== lrhA, Probable HTH-type transcriptional regulator LrhA, Escherichia coli ==

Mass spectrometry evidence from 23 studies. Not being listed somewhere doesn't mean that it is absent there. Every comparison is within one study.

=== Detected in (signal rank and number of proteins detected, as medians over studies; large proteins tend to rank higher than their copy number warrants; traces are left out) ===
- cultured cells (Escherichia coli with Escherichia virus T7): rank 1300 of 2700 (1 study)
- cultured cells: rank 1200 of 2100 (18 studies, middle half 990 to 1200)

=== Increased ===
- fur deletion vs wild type, anaerobic growth — uropathogenic Escherichia coli CFT073 cells grown in MOPS glucose minimal medium — 1.5-fold (n=3)
- fur deletion vs wild type, anaerobic growth — Escherichia coli K-12 MG1655 cells grown in MOPS glucose minimal medium — 1.7-fold (n=3)
- miaA deletion vs wild type — extraintestinal pathogenic Escherichia coli strain UTI89 grown in LB to mid-log phase — 7.3-fold (n=3)
- hfq deletion vs wild type — Escherichia coli K-12 MG1655 cells grown in Gutnick minimal medium and nitrogen-starved for 24 h — 3.7-fold (n=3)
- tusA deletion vs wild type — Escherichia coli BW25113 cells grown anaerobically in LB with nitrate — 1.7-fold (n=3)
- mnmA deletion vs wild type — Escherichia coli BW25113 cells grown anaerobically in LB with nitrate — 2.4-fold (n=3)
- tolC ybjP double deletion vs wild type, exponential phase — Escherichia coli BW25113 cells grown in Mueller Hinton broth, exponential phase — quantified only in ΔtolC ΔybjP exponential (n=3)
- tolC ybjP double deletion vs wild type, stationary phase — Escherichia coli BW25113 cells grown in Mueller Hinton broth, stationary phase — quantified only in ΔtolC ΔybjP stationary (n=3)
- tsp deletion vs wild type — Escherichia coli K-12 MG1655 cells in late stationary phase LB culture — 1.5-fold (n=3)

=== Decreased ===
- dnaKJ and lon deletion vs wild type — Escherichia coli MG1655 cells grown in LB — 2.1-fold (n=2)
- fur ryhB double deletion vs wild type, anaerobic growth — uropathogenic Escherichia coli CFT073 cells grown in MOPS glucose minimal medium — 2-fold (n=3)
- aerobic vs anaerobic growth, wild type — uropathogenic Escherichia coli CFT073 cells grown in MOPS glucose minimal medium — 4.1-fold (n=3)
- aerobic vs anaerobic growth, wild type — Escherichia coli K-12 MG1655 cells grown in MOPS glucose minimal medium — 3.2-fold (n=3)
- exponential phase vs lag phase — Escherichia coli K-12 DH5α cells grown in M9LB medium — 1.8-fold (n=3)
- nitroxoline-resistant mutant M1 vs wild type — Escherichia coli ATCC 25922 grown to early stationary phase in Mueller-Hinton broth — 5.2-fold (n=4)
- nitroxoline-resistant mutant M7 vs wild type — Escherichia coli ATCC 25922 grown to early stationary phase in Mueller-Hinton broth — 3-fold (n=4)